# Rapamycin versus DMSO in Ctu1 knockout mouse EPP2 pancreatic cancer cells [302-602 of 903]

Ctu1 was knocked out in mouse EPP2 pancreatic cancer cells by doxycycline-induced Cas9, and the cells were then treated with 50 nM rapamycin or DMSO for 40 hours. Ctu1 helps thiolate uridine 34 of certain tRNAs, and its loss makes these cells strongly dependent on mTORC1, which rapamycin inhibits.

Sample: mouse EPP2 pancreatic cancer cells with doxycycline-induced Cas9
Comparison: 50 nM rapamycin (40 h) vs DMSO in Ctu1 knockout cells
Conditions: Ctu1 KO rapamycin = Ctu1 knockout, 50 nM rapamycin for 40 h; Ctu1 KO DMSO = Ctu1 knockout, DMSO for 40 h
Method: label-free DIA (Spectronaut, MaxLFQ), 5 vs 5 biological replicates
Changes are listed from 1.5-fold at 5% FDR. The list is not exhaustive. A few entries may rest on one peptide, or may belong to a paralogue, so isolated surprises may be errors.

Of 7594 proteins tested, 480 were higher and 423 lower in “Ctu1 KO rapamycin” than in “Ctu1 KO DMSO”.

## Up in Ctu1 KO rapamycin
gene,protein_name,factor,consistent_replicates
Xdh,Xanthine dehydrogenase/oxidase,1.9x,5/5
Cyp4f16,Cytochrome P450 CYP4F16,1.9x,5/5
Rps6ka5,Ribosomal protein S6 kinase alpha-5,1.9x,5/5
S100a13,Protein S100-A13,1.9x,5/5
Sash1,SAM and SH3 domain-containing protein 1,1.8x,3/3
Cnpy2,Protein canopy homolog 2,1.8x,5/5
Anxa3,Annexin A3,1.8x,5/5
Abtb3,Ankyrin repeat- and BTB/POZ domain-containing protein 3,1.8x,5/5
Itpripl2,"Inositol 1,4,5-trisphosphate receptor-interacting protein-like 2",1.8x,5/5
Zftraf1,Zinc finger TRAF-type-containing protein 1,1.8x,5/5
Stat5a,Signal transducer and activator of transcription 5A,1.8x,5/5
Snx30,Sorting nexin-30,1.8x,5/5
Amotl2,Angiomotin-like protein 2,1.8x,4/5
Epha4,Ephrin type-A receptor 4,1.8x,5/5
Gdi1,Rab GDP dissociation inhibitor alpha,1.8x,5/5
Cav1,Caveolin-1,1.8x,5/5
R3hdm4,R3H domain-containing protein 4,1.8x,5/5
Arel1,Apoptosis-resistant E3 ubiquitin protein ligase 1,1.8x,5/5
Gpx1,Glutathione peroxidase 1,1.8x,5/5
Myl6,Myosin light polypeptide 6,1.8x,5/5
Decr2,"Peroxisomal 2,4-dienoyl-CoA reductase [(3E)-enoyl-CoA-producing]",1.8x,5/5
Lpp,Lipoma-preferred partner homolog,1.8x,5/5
Acot2,"Acyl-coenzyme A thioesterase 2, mitochondrial",1.8x,5/5
Rb1,Retinoblastoma-associated protein,1.8x,5/5
Pcmtd1,Protein-L-isoaspartate O-methyltransferase domain-containing protein 1,1.8x,5/5
Trim16,Tripartite motif-containing protein 16,1.8x,5/5
Rem1,GTP-binding protein REM 1,1.8x,5/5
Sts,Steryl-sulfatase,1.8x,5/5
Lancl1,Glutathione S-transferase LANCL1,1.8x,5/5
Lad1,Ladinin-1,1.8x,5/5
Gstz1,Maleylacetoacetate isomerase,1.8x,5/5
Cast,Calpastatin,1.8x,5/5
Echdc3,"Enoyl-CoA hydratase domain-containing protein 3, mitochondrial",1.8x,4/4
Rbl2,Retinoblastoma-like protein 2,1.8x,4/4
Nlgn4l,Neuroligin 4-like,1.8x,5/5
Rin1,Ras and Rab interactor 1,1.8x,5/5
Tmem19,Transmembrane protein 19,1.8x,5/5
Dpp7,Dipeptidyl peptidase 2,1.8x,5/5
Pgap1,GPI inositol-deacylase,1.8x,5/5
Hs1bp3,HCLS1-binding protein 3,1.8x,5/5
Plau,Urokinase-type plasminogen activator,1.8x,5/5
Cdk5,Cyclin-dependent kinase 5,1.8x,5/5
Cyb5r3,NADH-cytochrome b5 reductase 3,1.8x,5/5
Nipsnap2,Protein NipSnap homolog 2,1.8x,5/5
Ppcdc,Phosphopantothenoylcysteine decarboxylase,1.8x,5/5
Lgals9,Galectin-9,1.8x,4/4
Dhrs7,Dehydrogenase/reductase SDR family member 7,1.8x,5/5
Parp4,Protein mono-ADP-ribosyltransferase PARP4,1.8x,5/5
Aamdc,Mth938 domain-containing protein,1.8x,5/5
Aifm2,Ferroptosis suppressor protein 1,1.8x,5/5
Anxa7,Annexin A7,1.8x,5/5
Hsd17b11,Estradiol 17-beta-dehydrogenase 11,1.7x,5/5
Ca13,Carbonic anhydrase 13,1.7x,5/5
Dbn1,Drebrin,1.7x,5/5
Plin3,Perilipin-3,1.7x,5/5
Gba1,Lysosomal acid glucosylceramidase,1.7x,5/5
Coro1b,Coronin-1B,1.7x,5/5
Uckl1,Uridine-cytidine kinase-like 1,1.7x,5/5
Pkn1,Serine/threonine-protein kinase N1,1.7x,5/5
Gsn,Gelsolin,1.7x,5/5
Stk25,Serine/threonine-protein kinase 25,1.7x,5/5
Sirt5,"NAD-dependent protein deacylase sirtuin-5, mitochondrial",1.7x,5/5
Ugdh,UDP-glucose 6-dehydrogenase,1.7x,5/5
Hmga2,High mobility group protein HMGI-C,1.7x,5/5
Wipi1,WD repeat domain phosphoinositide-interacting protein 1,1.7x,5/5
Mtch1,Mitochondrial carrier homolog 1,1.7x,5/5
Ap5z1,AP-5 complex subunit zeta-1,1.7x,5/5
Rin2,Ras and Rab interactor 2,1.7x,5/5
Ap5b1,AP-5 complex subunit beta-1,1.7x,5/5
Krt19,"Keratin, type I cytoskeletal 19",1.7x,5/5
Cstb,Cystatin-B,1.7x,5/5
Tom1,Target of Myb1 membrane trafficking protein,1.7x,5/5
Epha2,Ephrin type-A receptor 2,1.7x,5/5
Lgals7,Galectin-7,1.7x,5/5
Esyt2,Extended synaptotagmin-2,1.7x,5/5
Dnm1,Dynamin-1,1.7x,5/5
Ttc38,Tetratricopeptide repeat protein 38,1.7x,5/5
Anxa6,Annexin A6,1.7x,5/5
Taok3,Serine/threonine-protein kinase TAO3,1.7x,5/5
Lpcat2,Lysophosphatidylcholine acyltransferase 2,1.7x,5/5
Niban1,Protein Niban 1,1.7x,5/5
Mfhas1,Malignant fibrous histiocytoma-amplified sequence 1 homolog,1.7x,4/4
Nbeal1,Neurobeachin like 1,1.7x,5/5
Map3k6,Mitogen-activated protein kinase kinase kinase 6,1.7x,5/5
Ppp3cc,Serine/threonine-protein phosphatase 2B catalytic subunit gamma isoform,1.7x,4/5
Decr1,"2,4-dienoyl-CoA reductase [(3E)-enoyl-CoA-producing], mitochondrial",1.7x,5/5
Nceh1,Neutral cholesterol ester hydrolase 1,1.7x,5/5
Rnf14,E3 ubiquitin-protein ligase RNF14,1.7x,5/5
Nek8,Serine/threonine-protein kinase Nek8,1.7x,5/5
Abcd1,ATP-binding cassette sub-family D member 1,1.7x,5/5
Egr3,Early growth response protein 3,1.7x,5/5
Itgb7,Integrin beta-7,1.7x,5/5
Serpinb6,Serpin B6,1.7x,5/5
Ece1,Endothelin-converting enzyme 1,1.7x,5/5
Fbxo6,F-box only protein 6,1.7x,5/5
Plpp3,Phospholipid phosphatase 3,1.7x,5/5
Ltbp4,Latent-transforming growth factor beta-binding protein 4,1.7x,5/5
Ssh1,Protein phosphatase Slingshot homolog 1,1.7x,5/5
Bsdc1,BSD domain-containing protein 1,1.7x,5/5
Tex264,Testis-expressed protein 264 homolog,1.7x,5/5
Pxn,Paxillin,1.7x,5/5
Eogt,EGF domain-specific O-linked N-acetylglucosamine transferase,1.7x,5/5
Epb41l1,Band 4.1-like protein 1,1.7x,5/5
Psme2,Proteasome activator complex subunit 2,1.7x,5/5
Asap2,"Arf-GAP with SH3 domain, ANK repeat and PH domain-containing protein 2",1.7x,5/5
Q91V76,Ester hydrolase C11orf54 homolog,1.7x,5/5
Nqo2,Ribosyldihydronicotinamide dehydrogenase [quinone],1.7x,5/5
Anxa5,Annexin A5,1.7x,5/5
Adam9,Disintegrin and metalloproteinase domain-containing protein 9,1.7x,4/5
Acp6,Lysophosphatidic acid phosphatase type 6,1.7x,5/5
Arhgap23,Rho GTPase-activating protein 23,1.7x,4/4
S100a4,Protein S100-A4,1.7x,5/5
Numbl,Numb-like protein,1.7x,5/5
Uchl1,Ubiquitin carboxyl-terminal hydrolase isozyme L1,1.7x,5/5
Rbp1,Retinol-binding protein 1,1.7x,5/5
Tnfaip3,Tumor necrosis factor alpha-induced protein 3,1.7x,5/5
Baiap2l1,BAR/IMD domain-containing adapter protein 2-like 1,1.7x,5/5
Tmem230,Transmembrane protein 230,1.7x,5/5
Gaa,Lysosomal alpha-glucosidase,1.7x,5/5
Jup,Junction plakoglobin,1.7x,5/5
Auh,"Methylglutaconyl-CoA hydratase, mitochondrial",1.7x,5/5
Usp11,Ubiquitin carboxyl-terminal hydrolase 11,1.7x,5/5
Tgm2,Protein-glutamine gamma-glutamyltransferase 2,1.7x,5/5
Tmppe,Transmembrane protein with metallophosphoesterase domain,1.7x,5/5
Myh11,Myosin-11,1.7x,5/5
Myh9,Myosin-9,1.7x,5/5
Phkb,Phosphorylase b kinase regulatory subunit beta,1.7x,5/5
Ncam1,Neural cell adhesion molecule 1,1.7x,5/5
Sh3kbp1,SH3 domain-containing kinase-binding protein 1,1.7x,5/5
Atp6v0d1,V-type proton ATPase subunit d 1,1.7x,5/5
Pbxip1,Pre-B-cell leukemia transcription factor-interacting protein 1,1.7x,5/5
Csrp1,Cysteine and glycine-rich protein 1,1.7x,5/5
Crip1,Cysteine-rich protein 1,1.7x,5/5
Lrp1,Prolow-density lipoprotein receptor-related protein 1,1.7x,5/5
Anxa4,Annexin A4,1.7x,5/5
Klc4,Kinesin light chain 4,1.6x,5/5
Ano10,Anoctamin-10,1.6x,5/5
Fbxw17,F-box and WD-40 domain protein 17,1.6x,5/5
Akap12,A-kinase anchor protein 12,1.6x,5/5
ENSEMBL:ENSBTAP00000007350,taurus) similar to Complement C4-A precursor,1.6x,5/5
Cald1,Caldesmon 1,1.6x,5/5
Camk2d,Calcium/calmodulin-dependent protein kinase type II subunit delta,1.6x,5/5
Arsa,Arylsulfatase A,1.6x,4/5
Ak1,Adenylate kinase isoenzyme 1,1.6x,5/5
Map3k5,Mitogen-activated protein kinase kinase kinase 5,1.6x,5/5
Dpysl3,Dihydropyrimidinase-related protein 3,1.6x,5/5
Dpp8,Dipeptidyl peptidase 8,1.6x,5/5
Psme1,Proteasome activator complex subunit 1,1.6x,5/5
Sema3c,Semaphorin-3C,1.6x,4/5
B3galt6,"Beta-1,3-galactosyltransferase 6",1.6x,5/5

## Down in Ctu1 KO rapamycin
gene_name,protein,factor,consistent_replicates
Kif11,Kinesin-like protein KIF11,1.8x,5/5
Dnmt1,DNA (cytosine-5)-methyltransferase 1,1.8x,5/5
Mutyh,Adenine DNA glycosylase,1.8x,5/5
Orc6,Origin recognition complex subunit 6,1.8x,5/5
Zcchc2,Zinc finger CCHC domain-containing protein 2,1.8x,5/5
Rps6ka6,Ribosomal protein S6 kinase alpha-6,1.8x,5/5
Cenpe,Centromere-associated protein E,1.8x,5/5
Ak6,Adenylate kinase isoenzyme 6,1.8x,5/5
Cdca8,Borealin,1.8x,5/5
Suv39h1,Histone-lysine N-methyltransferase SUV39H1,1.8x,5/5
Fancd2,Fanconi anemia group D2 protein homolog,1.8x,5/5
Skp2,S-phase kinase-associated protein 2,1.8x,5/5
Firrm,FIGNL1-interacting regulator of recombination and mitosis,1.8x,5/5
Ndc80,Kinetochore protein NDC80 homolog,1.8x,5/5
Ttll4,Tubulin monoglutamylase TTLL4,1.8x,4/5
Pkd1l2,Polycystin-1-like protein 2,1.8x,4/4
Sbno2,Protein strawberry notch homolog 2,1.8x,5/5
Wdr75,WD repeat-containing protein 75,1.8x,5/5
Rpl22l1,Ribosomal protein eL22-like 1,1.8x,5/5
Dgcr2,Integral membrane protein DGCR2/IDD,1.8x,4/5
Qser1,Glutamine and serine-rich protein 1,1.8x,5/5
Klhdc10,Kelch domain-containing protein 10,1.7x,5/5
Pja1,E3 ubiquitin-protein ligase Praja-1,1.7x,5/5
Nap1l1,Nucleosome assembly protein 1-like 1,1.7x,5/5
Cep76,Centrosomal protein of 76 kDa,1.7x,5/5
Pinx1,PIN2/TERF1-interacting telomerase inhibitor 1,1.7x,5/5
Cenpf,Centromere protein F,1.7x,5/5
Ube2t,Ubiquitin-conjugating enzyme E2 T,1.7x,5/5
Pja2,E3 ubiquitin-protein ligase Praja-2,1.7x,5/5
Baz1a,Bromodomain adjacent to zinc finger domain protein 1A,1.7x,5/5
Chrac1,Chromatin accessibility complex protein 1,1.7x,5/5
Cox6a1,"Cytochrome c oxidase subunit 6A1, mitochondrial",1.7x,5/5
Mcm10,Protein MCM10 homolog,1.7x,5/5
Brd8,Bromodomain-containing protein 8,1.7x,5/5
Kif4,Chromosome-associated kinesin KIF4,1.7x,5/5
Polr2f,"DNA-directed RNA polymerases I, II, and III subunit RPABC2",1.7x,5/5
Spc25,Kinetochore protein Spc25,1.7x,5/5
Cetn2,Centrin-2,1.7x,5/5
Kif23,Kinesin-like protein KIF23,1.7x,5/5
Nsl1,Kinetochore-associated protein NSL1 homolog,1.7x,5/5
Ftsj3,pre-rRNA 2'-O-ribose RNA methyltransferase FTSJ3,1.7x,5/5
Brip1,Fanconi anemia group J protein homolog,1.7x,5/5
Ddx21,Nucleolar RNA helicase 2,1.7x,5/5
L3mbtl2,Lethal(3)malignant brain tumor-like protein 2,1.7x,5/5
Tra2b,Transformer-2 protein homolog beta,1.7x,5/5
Tusc2,Tumor suppressor candidate 2,1.7x,5/5
Blm,RecQ-like DNA helicase BLM,1.7x,5/5
Nolc1,Nucleolar and coiled-body phosphoprotein 1,1.7x,5/5
Znf24,Zinc finger protein 24,1.7x,5/5
Pno1,RNA-binding protein PNO1,1.7x,5/5
Ldlr,Low-density lipoprotein receptor,1.7x,5/5
Cyp51a1,Lanosterol 14-alpha demethylase,1.7x,5/5
Tra2a,Transformer-2 protein homolog alpha,1.7x,5/5
Pole,DNA polymerase epsilon catalytic subunit A,1.7x,5/5
Heatr1,HEAT repeat-containing protein 1,1.7x,5/5
Srsf1,Serine/arginine-rich splicing factor 1,1.7x,5/5
Gpatch4,G patch domain-containing protein 4,1.7x,5/5
Obi1,ORC ubiquitin ligase 1,1.7x,5/5
Zfp619,Zinc finger protein 619,1.7x,5/5
Higd1a,"HIG1 domain family member 1A, mitochondrial",1.7x,5/5
Rad51ap1,RAD51-associated protein 1,1.7x,5/5
Ccdc85c,Coiled-coil domain-containing protein 85C,1.7x,5/5
Hmces,Abasic site processing protein HMCES,1.7x,5/5
Tfap2a,Transcription factor AP-2-alpha,1.7x,5/5
Bub1b,Mitotic checkpoint serine/threonine-protein kinase BUB1 beta,1.7x,5/5
Jade3,Protein Jade-3,1.7x,5/5
Cdc45,Cell division control protein 45 homolog,1.7x,5/5
Gnl2,Nucleolar GTP-binding protein 2,1.7x,5/5
Wdr46,WD repeat-containing protein 46,1.7x,5/5
Nasp,Nuclear autoantigenic sperm protein,1.7x,5/5
Ezh2,Histone-lysine N-methyltransferase EZH2,1.7x,5/5
Dtl,Denticleless protein homolog,1.7x,5/5
Iffo2,Intermediate filament family orphan 2,1.7x,3/3
Zc3h13,Zinc finger CCCH domain-containing protein 13,1.7x,5/5
Srsf9,Serine/arginine-rich splicing factor 9,1.7x,5/5
Pold3,DNA polymerase delta subunit 3,1.7x,5/5
Ifrd1,Interferon-related developmental regulator 1,1.7x,5/5
Ddx49,Probable ATP-dependent RNA helicase DDX49,1.7x,5/5
Sap30,Histone deacetylase complex subunit SAP30,1.7x,5/5
Tgfbr1,TGF-beta receptor type-1,1.7x,5/5
Orc1,Origin recognition complex subunit 1,1.7x,5/5
Ess2,Splicing factor ESS-2 homolog,1.7x,5/5
Q8VCE4,Uncharacterized protein C9orf40 homolog,1.7x,5/5
Kif14,Kinesin-like protein KIF14,1.7x,5/5
Pmvk,Phosphomevalonate kinase,1.7x,5/5
Aebp2,Zinc finger protein AEBP2,1.7x,5/5
Suz12,Polycomb protein Suz12,1.7x,5/5
Rrm2,Ribonucleoside-diphosphate reductase subunit M2,1.7x,5/5
Mkln1,Muskelin,1.7x,5/5
Dda1,DET1- and DDB1-associated protein 1,1.7x,5/5
Cip2a,Protein CIP2A,1.7x,5/5
Asf1b,Histone chaperone ASF1B,1.7x,5/5
Ube2o,(E3-independent) E2 ubiquitin-conjugating enzyme UBE2O,1.7x,5/5
Akirin2,Akirin-2,1.7x,5/5
Aurka,Aurora kinase A,1.7x,5/5
Parp2,Poly [ADP-ribose] polymerase 2,1.7x,5/5
Spdl1,Protein Spindly,1.7x,5/5
Lsm10,U7 snRNA-associated Sm-like protein LSm10,1.6x,5/5
Cbx2,Chromobox protein homolog 2,1.6x,5/5
Prr11,Proline-rich protein 11,1.6x,5/5
Ice1,Little elongation complex subunit 1,1.6x,5/5
Lyar,Cell growth-regulating nucleolar protein,1.6x,5/5
Prp4k,Serine/threonine-protein kinase PRP4 homolog,1.6x,5/5
Q9D937,Uncharacterized protein C11orf98 homolog,1.6x,5/5
Srsf7,Serine/arginine-rich splicing factor 7,1.6x,5/5
Ubxn7,UBX domain-containing protein 7,1.6x,5/5
Hat1,Histone acetyltransferase type B catalytic subunit,1.6x,5/5
Uhrf1,E3 ubiquitin-protein ligase UHRF1,1.6x,5/5
Clstn1,Calsyntenin-1,1.6x,5/5
Nucks1,Nuclear ubiquitous casein and cyclin-dependent kinase substrate 1,1.6x,5/5
Magoh,Protein mago nashi homolog,1.6x,5/5
Sun1,SUN domain-containing protein 1,1.6x,5/5
Npat,Protein NPAT,1.6x,5/5
Haspin,Serine/threonine-protein kinase haspin,1.6x,5/5
Bud13,BUD13 homolog,1.6x,5/5
Lrp8,Low-density lipoprotein receptor-related protein 8,1.6x,5/5
Hsph1,Heat shock protein 105 kDa,1.6x,5/5
Zfp958,Zinc finger protein 958,1.6x,5/5
Clk3,Dual specificity protein kinase CLK3,1.6x,5/5
Cpd,Carboxypeptidase D,1.6x,5/5
Fignl1,Fidgetin-like protein 1,1.6x,5/5
Kif20a,Kinesin-like protein KIF20A,1.6x,5/5
Cenps,Centromere protein S,1.6x,5/5
Haus2,HAUS augmin-like complex subunit 2,1.6x,5/5
Trim27,Zinc finger protein RFP,1.6x,5/5
Endog,"Endonuclease G, mitochondrial",1.6x,5/5
Pop1,"Processing of 1, ribonuclease P/MRP family, (S. cerevisiae)",1.6x,5/5
Aspm,Abnormal spindle-like microcephaly-associated protein homolog,1.6x,5/5
Pkn3,Serine/threonine-protein kinase N3,1.6x,5/5
Atf1,Cyclic AMP-dependent transcription factor ATF-1,1.6x,4/5
Msmo1,Methylsterol monooxygenase 1,1.6x,4/5
Isy1,Pre-mRNA-splicing factor ISY1 homolog,1.6x,5/5
Wdr36,WD repeat domain 36,1.6x,5/5
Scnm1,Sodium channel modifier 1,1.6x,5/5
Sdad1,Protein SDA1 homolog,1.6x,5/5
Sac3d1,SAC3 domain-containing protein 1,1.6x,5/5
Pole2,DNA polymerase epsilon subunit 2,1.6x,5/5
Cdc42ep2,Cdc42 effector protein 2,1.6x,5/5
Eapp,E2F-associated phosphoprotein,1.6x,5/5
Nsd1,"Histone-lysine N-methyltransferase, H3 lysine-36 specific",1.6x,5/5
Knl1,Outer kinetochore KNL1 complex subunit KNL1,1.6x,5/5
Cks1b,Cyclin-dependent kinases regulatory subunit 1,1.6x,5/5
Neil3,Endonuclease 8-like 3,1.6x,4/4
Snapc2,snRNA-activating protein complex subunit 2,1.6x,5/5
Hgh1,Protein HGH1 homolog,1.6x,5/5
Znf462,Zinc finger protein 462,1.6x,5/5
Pbk,Lymphokine-activated killer T-cell-originated protein kinase,1.6x,5/5
Srrm1,Serine/arginine repetitive matrix protein 1,1.6x,5/5
Nudt15,Nucleotide triphosphate diphosphatase NUDT15,1.6x,4/4
Cep55,Centrosomal protein of 55 kDa,1.6x,5/5
Slc25a12,"Electrogenic aspartate/glutamate antiporter SLC25A12, mitochondrial",1.6x,5/5